Edrf1 (Erythroid differentiation regulatory factor 1), Rattus norvegicus [A0A0G2K4K6]

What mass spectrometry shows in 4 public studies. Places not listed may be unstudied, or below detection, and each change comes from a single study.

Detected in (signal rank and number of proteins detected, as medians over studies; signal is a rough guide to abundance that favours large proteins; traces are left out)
  prostate	no. 2300 of 3900 (1 study)
  spermatocytes	no. 2900 of 4300 (1 study)
  heart primordium	no. 4400 of 7200 (1 study)
  INS-1E cells	no. 6500 of 10000 (1 study)